Znf503 – Zinc finger protein 503, Mus musculus [Q7TMA2]

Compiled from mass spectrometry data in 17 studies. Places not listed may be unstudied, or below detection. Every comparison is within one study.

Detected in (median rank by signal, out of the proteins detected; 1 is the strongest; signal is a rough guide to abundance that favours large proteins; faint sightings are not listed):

- pancreatic epithelial cells — rank 2900 of 5400 (1 study)
- embryonic fibroblasts — rank 4200 of 8200 (3 studies, 2900 to 5700)
- somites — rank 4600 of 7500 (1 study)
- glomerulus — rank 4700 of 7400 (2 studies, 4000 to 5400)
- lung — rank 4700 of 7400 (2 studies, 4300 to 5100)
- fibroblasts — rank 5200 of 7900 (1 study)
- kidney — rank 5700 of 9400 (2 studies, 4500 to 6900)
- anterior presomitic mesoderm — rank 5100 of 7500 (1 study)
- posterior presomitic mesoderm — rank 5100 of 7400 (1 study)

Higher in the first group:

- mouse embryonic stem cell-derived gastruloids; 120 h vs 0 h: quantified only in 120 h (n=3)

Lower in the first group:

- mouse embryonic fibroblasts with wild-type eIF2α (S/S); 200 nM halofuginone (5 h) vs untreated, in eIF2α S/S cells: 2.2× (n=2)
- mouse Hepa1-6 hepatoma cells; 6-AN/Cys@ZIF-8 (24 h) vs untreated: quantified only in control (n=4)

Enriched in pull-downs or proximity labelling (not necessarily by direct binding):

- streptavidin pull-downs from mouse gastruloids expressing a p300 proximity-labelling fusion; biotin-labelled p300 proximity pull-down vs no-biotin control: 4.5× (n=3)

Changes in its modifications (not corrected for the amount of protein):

- S107 phosphorylation (Q7TMA2): 3T3-L1 adipocytes differentiated in culture from fibroblasts; BCNU and auranofin (2 h) vs untreated, both stimulated with insulin: 2.4× higher (n=4)
- S107 phosphorylation (Q7TMA2): mouse 3T3-L1 adipocytes differentiated in culture; insulin (100 nM, 10 min) vs no insulin, in control cells: 2.5× higher (n=6)
- S107 phosphorylation (Q7TMA2): mouse 3T3-L1 adipocytes differentiated in culture; insulin (100 nM, 10 min) vs no insulin, in dexamethasone-treated cells: 2.2× higher (n=4)
- S107 phosphorylation (Q7TMA2): mouse 3T3-L1 adipocytes differentiated in culture; chronic insulin vs untreated, both insulin-stimulated: 1.6× lower (n=4)
- S107 phosphorylation (Q7TMA2): mouse 3T3-L1 adipocytes differentiated in culture; dexamethasone vs untreated, both insulin-stimulated: 1.5× higher (n=4)
- S107 phosphorylation (Q7TMA2): ULK1/ULK2 double knockout mouse embryonic fibroblasts; HBSS starvation (1 h) vs fed DMEM, in ULK1-re-expressing cells: 2.5× lower (n=5)
- S234 phosphorylation (Q7TMA2): mouse 3T3-L1 adipocytes differentiated in culture; antimycin A vs untreated, both insulin-stimulated: 7.6× lower (n=4)
- S234 phosphorylation (Q7TMA2): mouse 3T3-L1 adipocytes differentiated in culture; dexamethasone vs untreated, both unstimulated: 5× higher (n=4)
- S241 phosphorylation (Q7TMA2): mouse 3T3-L1 adipocytes differentiated in culture; dexamethasone vs untreated, both insulin-stimulated: 2× higher (n=4)
- T104 phosphorylation (Q7TMA2): mouse 3T3-L1 adipocytes differentiated in culture; insulin (100 nM, 10 min) vs no insulin, in control cells: quantified only in control insulin (n=6)
- T104 phosphorylation (Q7TMA2): mouse 3T3-L1 adipocytes differentiated in culture; insulin (100 nM, 10 min) vs no insulin, in dexamethasone-treated cells: quantified only in dex insulin (n=4)
- T104 phosphorylation (Q7TMA2): mouse 3T3-L1 adipocytes differentiated in culture; insulin (100 nM, 10 min) vs no insulin, in MPQ-treated cells: quantified only in MPQ insulin (n=4)